**Protein content of untreated mouse Ba/F3 cells expressing FLT3-ITD in the juxtamembrane domain (1 to 273 of 4923)**

Ba/F3 is a mouse pro-B cell line that normally needs interleukin-3 to grow. Expressing FLT3 with an internal tandem duplication (ITD) makes the receptor kinase constantly active and lets the cells grow without the cytokine. Here the duplication sits in the juxtamembrane domain, the form that responds well to FLT3 inhibitors. These cells were left untreated.

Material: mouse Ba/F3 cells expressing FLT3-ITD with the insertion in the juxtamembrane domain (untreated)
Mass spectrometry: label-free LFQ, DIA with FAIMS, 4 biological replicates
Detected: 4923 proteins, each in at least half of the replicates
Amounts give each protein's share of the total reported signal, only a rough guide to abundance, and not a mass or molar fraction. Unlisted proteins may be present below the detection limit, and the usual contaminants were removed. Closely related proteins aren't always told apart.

| rank | gene name | protein | amount (%) |
| --- | --- | --- | --- |
| 1 | Hsp90ab1 | Heat shock protein HSP 90-beta | 1.5 |
| 2 | H4c1 | Histone H4 | 1.5 |
| 3 | H2ax | Histone H2AX | 1.4 |
| 4 | Hspa8 | Heat shock cognate 71 kDa protein | 1.3 |
| 5 | Actb | Actin, cytoplasmic 1 | 1.3 |
| 6 | Pkm | Pyruvate kinase PKM | 1 |
| 7 | Eef1a1 | Elongation factor 1-alpha 1 | 0.99 |
| 8 | Ldha | L-lactate dehydrogenase A chain | 0.91 |
| 9 | Tubb4b/Tubb4a | Tubulin beta-4B chain | 0.88 |
| 10 | Pgk1 | Phosphoglycerate kinase 1 | 0.87 |
| 11 | Tpi1 | Triosephosphate isomerase | 0.84 |
| 12 | Myh9 | Myosin-9 | 0.7 |
| 13 | H2bc12/H2bc7/Hist1h2bp/… | Histone H2B type 1-K | 0.67 |
| 14 | Aldoa | Fructose-bisphosphate aldolase A | 0.63 |
| 15 | Gpi | Glucose-6-phosphate isomerase | 0.61 |
| 16 | Tln1 | Talin-1 | 0.58 |
| 17 | Eef2 | Elongation factor 2 | 0.56 |
| 18 | Calr | Calreticulin | 0.54 |
| 19 | Hsp90aa1 | Heat shock protein HSP 90-alpha | 0.54 |
| 20 | Tuba1b | Tubulin alpha-1B chain | 0.53 |
| 21 | P4hb | Protein disulfide-isomerase | 0.53 |
| 22 | Lcp1 | Plastin-2 | 0.47 |
| 23 | Eno1 | Alpha-enolase | 0.46 |
| 24 | Hsp90b1 | Endoplasmin | 0.45 |
| 25 | Mif | Macrophage migration inhibitory factor | 0.44 |
| 26 | Hnrnpa2b1 | Heterogeneous nuclear ribonucleoproteins A2/B1 | 0.42 |
| 27 | Atp5f1b | ATP synthase F(1) complex catalytic subunit beta, mitochondrial | 0.42 |
| 28 | Rpl7 | Large ribosomal subunit protein uL30 | 0.4 |
| 29 | Gapdh | Glyceraldehyde-3-phosphate dehydrogenase | 0.4 |
| 30 | Ppia | Peptidyl-prolyl cis-trans isomerase A | 0.39 |
| 31 | Ncl | Nucleolin | 0.38 |
| 32 | Cfl1 | Cofilin-1 | 0.36 |
| 33 | Pgam1 | Phosphoglycerate mutase 1 | 0.36 |
| 34 | Fasn | Fatty acid synthase | 0.33 |
| 35 | Slc25a5 | ADP/ATP translocase 2 | 0.32 |
| 36 | Cltc | Clathrin heavy chain 1 | 0.32 |
| 37 | Rps3 | Small ribosomal subunit protein uS3 | 0.32 |
| 38 | Eif4a1 | Eukaryotic initiation factor 4A-I | 0.31 |
| 39 | Ywhae | 14-3-3 protein epsilon | 0.31 |
| 40 | Pdia3 | Protein disulfide-isomerase A3 | 0.31 |
| 41 | Tkt | Transketolase | 0.3 |
| 42 | Rpl4 | Large ribosomal subunit protein uL4 | 0.3 |
| 43 | Cct3 | T-complex protein 1 subunit gamma | 0.29 |
| 44 | Rpl3 | Large ribosomal subunit protein uL3 | 0.29 |
| 45 | Vim | Vimentin | 0.29 |
| 46 | Rps19 | Small ribosomal subunit protein eS19 | 0.28 |
| 47 | Vcp | Transitional endoplasmic reticulum ATPase | 0.28 |
| 48 | Atp5f1a | ATP synthase F(1) complex subunit alpha, mitochondrial | 0.27 |
| 49 | Pfn1 | Profilin-1 | 0.26 |
| 50 | Ptbp1 | Polypyrimidine tract-binding protein 1 | 0.26 |
| 51 | Hnrnpa1 | Heterogeneous nuclear ribonucleoprotein A1 | 0.26 |
| 52 | Hspa5 | Endoplasmic reticulum chaperone BiP | 0.25 |
| 53 | Rpsa | Small ribosomal subunit protein uS2 | 0.25 |
| 54 | Prdx1 | Peroxiredoxin-1 | 0.25 |
| 55 | Pabpc1 | Polyadenylate-binding protein 1 | 0.25 |
| 56 | Rpl10a | Ribosomal protein | 0.25 |
| 57 | Ran | GTP-binding nuclear protein Ran | 0.25 |
| 58 | Eif5a | Eukaryotic translation initiation factor 5A-1 | 0.25 |
| 59 | Stip1 | Stress-induced-phosphoprotein 1 | 0.24 |
| 60 | Rps18 | Small ribosomal subunit protein uS13 | 0.24 |
| 61 | Eef1g | Elongation factor 1-gamma | 0.24 |
| 62 | Rps4x | Small ribosomal subunit protein eS4 | 0.24 |
| 63 | Rack1 | Small ribosomal subunit protein RACK1 | 0.24 |
| 64 | Mybbp1a | Myb-binding protein 1A | 0.24 |
| 65 | Eef1b | Elongation factor 1-beta | 0.23 |
| 66 | Txn | Thioredoxin | 0.23 |
| 67 | Rpl6 | Large ribosomal subunit protein eL6 | 0.23 |
| 68 | Pcna | Proliferating cell nuclear antigen | 0.22 |
| 69 | Ddx5 | Probable ATP-dependent RNA helicase DDX5 | 0.22 |
| 70 | Rps12 | Small ribosomal subunit protein eS12 | 0.22 |
| 71 | Rps9 | Small ribosomal subunit protein uS4 | 0.22 |
| 72 | Mdh2 | Malate dehydrogenase, mitochondrial | 0.22 |
| 73 | Ywhaz | 14-3-3 protein zeta/delta | 0.22 |
| 74 | Pcbp1 | Poly(rC)-binding protein 1 | 0.22 |
| 75 | Cct8 | T-complex protein 1 subunit theta | 0.22 |
| 76 | Cct6a | T-complex protein 1 subunit zeta | 0.21 |
| 77 | Flna | Filamin-A | 0.21 |
| 78 | Rps10 | Small ribosomal subunit protein eS10 | 0.21 |
| 79 | Hnrnpm | Heterogeneous nuclear ribonucleoprotein M | 0.21 |
| 80 | Hspd1 | 60 kDa heat shock protein, mitochondrial | 0.21 |
| 81 | Rps3a | Small ribosomal subunit protein eS1 | 0.21 |
| 82 | Hnrnpu | Heterogeneous nuclear ribonucleoprotein U | 0.21 |
| 83 | Rps5 | Small ribosomal subunit protein uS7 | 0.2 |
| 84 | Rbm3 | RNA-binding protein 3 | 0.2 |
| 85 | Rps15a | Small ribosomal subunit protein uS8 | 0.2 |
| 86 | Canx | Calnexin | 0.2 |
| 87 | Cad | Multifunctional protein CAD | 0.2 |
| 88 | Pa2g4 | Proliferation-associated protein 2G4 | 0.2 |
| 89 | Rpn1 | Dolichyl-diphosphooligosaccharide--protein glycosyltransferase subunit 1 | 0.19 |
| 90 | Tagln2 | Transgelin-2 | 0.19 |
| 91 | Rpl7a | Large ribosomal subunit protein eL8 | 0.19 |
| 92 | Nme2 | Nucleoside diphosphate kinase B | 0.19 |
| 93 | H3c2 | Histone H3.2 | 0.19 |
| 94 | Rps16 | Small ribosomal subunit protein uS9 | 0.18 |
| 95 | Sptan1 | Spectrin alpha chain, non-erythrocytic 1 | 0.18 |
| 96 | Hnrnpa3 | Heterogeneous nuclear ribonucleoprotein A3 | 0.18 |
| 97 | Ddx3x/D1Pas1 | ATP-dependent RNA helicase DDX3X | 0.18 |
| 98 | Rps20 | Small ribosomal subunit protein uS10 | 0.18 |
| 99 | Eif3a | Eukaryotic translation initiation factor 3 subunit A | 0.18 |
| 100 | Msn | Moesin | 0.18 |
| 101 | Rpl17 | Large ribosomal subunit protein uL22 | 0.18 |
| 102 | Cct5 | T-complex protein 1 subunit epsilon | 0.18 |
| 103 | Gdi2 | Rab GDP dissociation inhibitor beta | 0.17 |
| 104 | Dhx9 | ATP-dependent RNA helicase A | 0.17 |
| 105 | Kpnb1 | Importin subunit beta-1 | 0.17 |
| 106 | Nap1l1 | Nucleosome assembly protein 1-like 1 | 0.17 |
| 107 | Cct2 | T-complex protein 1 subunit beta | 0.17 |
| 108 | Psat1 | Phosphoserine aminotransferase | 0.17 |
| 109 | Prdx6 | Peroxiredoxin-6 | 0.17 |
| 110 | Rbbp7 | Histone-binding protein RBBP7 | 0.17 |
| 111 | Syncrip | Heterogeneous nuclear ribonucleoprotein Q | 0.16 |
| 112 | Dync1h1 | Cytoplasmic dynein 1 heavy chain 1 | 0.16 |
| 113 | Mthfd1l | Monofunctional C1-tetrahydrofolate synthase, mitochondrial | 0.16 |
| 114 | Plec | Plectin | 0.16 |
| 115 | Tpt1 | Translationally-controlled tumor protein | 0.16 |
| 116 | Flnb | Filamin-B | 0.16 |
| 117 | Hspa4 | Heat shock 70 kDa protein 4 | 0.16 |
| 118 | Hk3 | Hexokinase-3 | 0.16 |
| 119 | Vars1 | Valine--tRNA ligase | 0.16 |
| 120 | Shmt2 | Serine hydroxymethyltransferase, mitochondrial | 0.16 |
| 121 | Ddx39b | Spliceosome RNA helicase Ddx39b | 0.15 |
| 122 | Uba1 | Ubiquitin-like modifier-activating enzyme 1 | 0.15 |
| 123 | Cct7 | T-complex protein 1 subunit eta | 0.15 |
| 124 | Prpf8 | Pre-mRNA-processing-splicing factor 8 | 0.15 |
| 125 | Rplp0 | Large ribosomal subunit protein uL10 | 0.15 |
| 126 | Cct4 | T-complex protein 1 subunit delta | 0.15 |
| 127 | Aco2 | Aconitate hydratase, mitochondrial | 0.15 |
| 128 | Tpm3 | Tropomyosin alpha-3 chain | 0.15 |
| 129 | Fkbp4 | Peptidyl-prolyl cis-trans isomerase FKBP4 | 0.15 |
| 130 | Hnrnpk | Heterogeneous nuclear ribonucleoprotein K | 0.15 |
| 131 | Rpl5 | Large ribosomal subunit protein uL18 | 0.15 |
| 132 | Ahcy | Adenosylhomocysteinase | 0.14 |
| 133 | Eef1d | Elongation factor 1-delta | 0.14 |
| 134 | Rps21 | Small ribosomal subunit protein eS21 | 0.14 |
| 135 | Tcp1 | T-complex protein 1 subunit alpha | 0.14 |
| 136 | Lta4h | Leukotriene A-4 hydrolase | 0.14 |
| 137 | Sptbn1 | Spectrin beta chain, non-erythrocytic 1 | 0.14 |
| 138 | Ptma | Prothymosin alpha | 0.14 |
| 139 | Psma5 | Proteasome subunit alpha type-5 | 0.14 |
| 140 | Phgdh | D-3-phosphoglycerate dehydrogenase | 0.14 |
| 141 | Actn4 | Alpha-actinin-4 | 0.14 |
| 142 | Coro1a | Coronin-1A | 0.14 |
| 143 | Gsto1 | Glutathione S-transferase omega-1 | 0.14 |
| 144 | Anxa2 | Annexin A2 | 0.14 |
| 145 | Ipo5 | Importin-5 | 0.14 |
| 146 | Cap1 | Adenylyl cyclase-associated protein 1 | 0.14 |
| 147 | Set | Protein SET | 0.14 |
| 148 | Impdh2 | Inosine-5'-monophosphate dehydrogenase 2 | 0.14 |
| 149 | Rpl19 | Large ribosomal subunit protein eL19 | 0.14 |
| 150 | Tubb5 | Tubulin beta-5 chain | 0.13 |
| 151 | Rps11 | Small ribosomal subunit protein uS17 | 0.13 |
| 152 | Dars1 | Aspartate--tRNA ligase, cytoplasmic | 0.13 |
| 153 | Kars1 | Lysine--tRNA ligase | 0.13 |
| 154 | Rps7 | Small ribosomal subunit protein eS7 | 0.13 |
| 155 | G3bp1 | Ras GTPase-activating protein-binding protein 1 | 0.13 |
| 156 | Eprs1 | Bifunctional glutamate/proline--tRNA ligase | 0.13 |
| 157 | Hnrnpl | Heterogeneous nuclear ribonucleoprotein L | 0.13 |
| 158 | Hspa9 | Stress-70 protein, mitochondrial | 0.13 |
| 159 | Rpl14 | Large ribosomal subunit protein eL14 | 0.13 |
| 160 | Actr3 | Actin-related protein 3 | 0.13 |
| 161 | Lgals1 | Galectin-1 | 0.12 |
| 162 | Atic | Bifunctional purine biosynthesis protein ATIC | 0.12 |
| 163 | Rps25 | Small ribosomal subunit protein eS25 | 0.12 |
| 164 | Pfkp | ATP-dependent 6-phosphofructokinase, platelet type | 0.12 |
| 165 | Sfpq | Splicing factor, proline- and glutamine-rich | 0.12 |
| 166 | Eif3c | Eukaryotic translation initiation factor 3 subunit C | 0.12 |
| 167 | Snd1 | Staphylococcal nuclease domain-containing protein 1 | 0.12 |
| 168 | Wdr1 | WD repeat-containing protein 1 | 0.12 |
| 169 | Rpl23a | Large ribosomal subunit protein uL23 | 0.12 |
| 170 | Rpl8 | Large ribosomal subunit protein uL2 | 0.12 |
| 171 | Pgm1 | Phosphoglucomutase-1 | 0.11 |
| 172 | Pebp1 | Phosphatidylethanolamine-binding protein 1 | 0.11 |
| 173 | Rplp2 | Large ribosomal subunit protein P2 | 0.11 |
| 174 | Myl6 | Myosin light polypeptide 6 | 0.11 |
| 175 | Ganab | Neutral alpha-glucosidase AB | 0.11 |
| 176 | Rpl26 | Large ribosomal subunit protein uL24 | 0.11 |
| 177 | Sod1 | Superoxide dismutase [Cu-Zn] | 0.11 |
| 178 | Iqgap1 | Ras GTPase-activating-like protein IQGAP1 | 0.11 |
| 179 | Psmd2 | 26S proteasome non-ATPase regulatory subunit 2 | 0.11 |
| 180 | Fbl | rRNA 2'-O-methyltransferase fibrillarin | 0.1 |
| 181 | Pgd | 6-phosphogluconate dehydrogenase, decarboxylating | 0.1 |
| 182 | Calm1 | Calmodulin | 0.1 |
| 183 | Ddx21 | Nucleolar RNA helicase 2 | 0.1 |
| 184 | Eif3l | Eukaryotic translation initiation factor 3 subunit L | 0.1 |
| 185 | Rpl27 | Large ribosomal subunit protein eL27 | 0.1 |
| 186 | Gart | Trifunctional purine biosynthetic protein adenosine-3 | 0.1 |
| 187 | Snrnp200 | U5 small nuclear ribonucleoprotein 200 kDa helicase | 0.1 |
| 188 | Phb1 | Prohibitin 1 | 0.1 |
| 189 | Hnrnpf | Heterogeneous nuclear ribonucleoprotein F | 0.1 |
| 190 | Ide | Insulin-degrading enzyme | 0.1 |
| 191 | Rps2 | Small ribosomal subunit protein uS5 | 0.1 |
| 192 | Aldh18a1 | Delta-1-pyrroline-5-carboxylate synthase | 0.099 |
| 193 | Hnrnpa0 | Heterogeneous nuclear ribonucleoprotein A0 | 0.098 |
| 194 | Lars1 | Leucine--tRNA ligase, cytoplasmic | 0.098 |
| 195 | Rpl13 | Large ribosomal subunit protein eL13 | 0.097 |
| 196 | Scin | Scinderin | 0.096 |
| 197 | Iars1 | Isoleucine--tRNA ligase, cytoplasmic | 0.096 |
| 198 | Atp5pd | ATP synthase peripheral stalk subunit d, mitochondrial | 0.096 |
| 199 | Rpl15 | Large ribosomal subunit protein eL15 | 0.095 |
| 200 | Sf3b1 | Splicing factor 3B subunit 1 | 0.095 |
| 201 | H1-3 | Histone H1.3 | 0.095 |
| 202 | Rpl18a | Large ribosomal subunit protein eL20 | 0.094 |
| 203 | Rpl24 | Large ribosomal subunit protein eL24 | 0.094 |
| 204 | Taldo1 | Transaldolase | 0.094 |
| 205 | Gsn | Gelsolin | 0.094 |
| 206 | Prpf19 | Pre-mRNA-processing factor 19 | 0.093 |
| 207 | Chd4 | Chromodomain-helicase-DNA-binding protein 4 | 0.093 |
| 208 | Rps13 | Small ribosomal subunit protein uS15 | 0.092 |
| 209 | Rpl9 | Large ribosomal subunit protein uL6 | 0.092 |
| 210 | Rpl11 | Large ribosomal subunit protein uL5 | 0.088 |
| 211 | Banf1 | Barrier-to-autointegration factor | 0.087 |
| 212 | Nono | Non-POU domain-containing octamer-binding protein | 0.087 |
| 213 | Prdx5 | Peroxiredoxin-5, mitochondrial | 0.087 |
| 214 | Ppp2r1a | Serine/threonine-protein phosphatase 2A 65 kDa regulatory subunit A alpha isoform | 0.086 |
| 215 | Eif4g1 | Eukaryotic translation initiation factor 4 gamma 1 | 0.086 |
| 216 | Pfkl | ATP-dependent 6-phosphofructokinase, liver type | 0.086 |
| 217 | Cand1 | Cullin-associated NEDD8-dissociated protein 1 | 0.086 |
| 218 | Dhx15 | ATP-dependent RNA helicase DHX15 | 0.085 |
| 219 | Sf3b3 | Splicing factor 3B subunit 3 | 0.085 |
| 220 | Acly | ATP-citrate synthase | 0.085 |
| 221 | Rars1 | Arginine--tRNA ligase, cytoplasmic | 0.085 |
| 222 | Rps28 | Small ribosomal subunit protein eS28 | 0.085 |
| 223 | Btf3 | Transcription factor BTF3 | 0.085 |
| 224 | Hk2 | Hexokinase-2 | 0.085 |
| 225 | Trim28 | Transcription intermediary factor 1-beta | 0.084 |
| 226 | Hdgf | Hepatoma-derived growth factor | 0.084 |
| 227 | Pdia6 | Protein disulfide-isomerase A6 | 0.084 |
| 228 | Elp4 | Elongator complex protein 4 | 0.083 |
| 229 | Hnrnpab | Heterogeneous nuclear ribonucleoprotein A/B | 0.083 |
| 230 | Ppp1ca | Serine/threonine-protein phosphatase PP1-alpha catalytic subunit | 0.083 |
| 231 | Hint1 | Adenosine 5'-monophosphoramidase HINT1 | 0.083 |
| 232 | Rpl10/Rpl10l | Large ribosomal subunit protein uL16 | 0.082 |
| 233 | Macroh2a1 | Core histone macro-H2A.1 | 0.082 |
| 234 | Idh3a | Isocitrate dehydrogenase [NAD] subunit alpha, mitochondrial | 0.082 |
| 235 | Hspe1 | 10 kDa heat shock protein, mitochondrial | 0.081 |
| 236 | Eif3b | Eukaryotic translation initiation factor 3 subunit B | 0.081 |
| 237 | Ppib | Peptidyl-prolyl cis-trans isomerase B | 0.081 |
| 238 | Ruvbl1 | RuvB-like 1 | 0.081 |
| 239 | Idh2 | Isocitrate dehydrogenase [NADP], mitochondrial | 0.081 |
| 240 | Serbp1 | SERPINE1 mRNA-binding protein 1 | 0.08 |
| 241 | Rcc2 | Protein RCC2 | 0.08 |
| 242 | Rbbp4 | Histone-binding protein RBBP4 | 0.08 |
| 243 | Rps17 | Small ribosomal subunit protein eS17 | 0.08 |
| 244 | Hmgb1 | High mobility group protein B1 | 0.08 |
| 245 | Mars1 | Methionine--tRNA ligase, cytoplasmic | 0.08 |
| 246 | Psma1 | Proteasome subunit alpha type-1 | 0.08 |
| 247 | Aars1 | Alanine--tRNA ligase, cytoplasmic | 0.079 |
| 248 | Hnrnpd | Heterogeneous nuclear ribonucleoprotein D0 | 0.079 |
| 249 | Rps14 | Small ribosomal subunit protein uS11 | 0.078 |
| 250 | S100a9 | Protein S100-A9 | 0.078 |
| 251 | Ube2n | Ubiquitin-conjugating enzyme E2 N | 0.078 |
| 252 | Xpnpep1 | Xaa-Pro aminopeptidase 1 | 0.077 |
| 253 | Ipo7 | Importin-7 | 0.077 |
| 254 | Mcm6 | DNA replication licensing factor MCM6 | 0.077 |
| 255 | Lrrc59 | Leucine-rich repeat-containing protein 59 | 0.076 |
| 256 | Nsf | Vesicle-fusing ATPase | 0.076 |
| 257 | Diaph1 | Protein diaphanous homolog 1 | 0.076 |
| 258 | Rps15 | Small ribosomal subunit protein uS19 | 0.076 |
| 259 | Rtcb | RNA-splicing ligase RtcB homolog | 0.075 |
| 260 | Slc3a2 | Amino acid transporter heavy chain SLC3A2 | 0.075 |
| 261 | Blmh | Bleomycin hydrolase | 0.075 |
| 262 | Rpl18 | Large ribosomal subunit protein eL18 | 0.075 |
| 263 | Uba2 | SUMO-activating enzyme subunit 2 | 0.075 |
| 264 | Pfas | Phosphoribosylformylglycinamidine synthase | 0.075 |
| 265 | Ndrg1 | Protein NDRG1 | 0.074 |
| 266 | Hmgb2 | High mobility group protein B2 | 0.074 |
| 267 | Ogdh | 2-oxoglutarate dehydrogenase complex component E1 | 0.074 |
| 268 | Tnpo1 | Transportin-1 | 0.073 |
| 269 | Eif3e | Eukaryotic translation initiation factor 3 subunit E | 0.073 |
| 270 | Cse1l | Exportin-2 | 0.073 |
| 271 | Eif3i | Eukaryotic translation initiation factor 3 subunit I | 0.073 |
| 272 | Gars1 | Glycine--tRNA ligase | 0.073 |
| 273 | Copb1 | Coatomer subunit beta | 0.073 |

Chaperones, histones, actin and glycolytic enzymes such as pyruvate kinase, lactate dehydrogenase and phosphoglycerate kinase lead the list, as expected for fast-growing cultured cells. The leukocyte protein plastin-2 (Lcp1) and the cytokine macrophage migration inhibitory factor also rank high.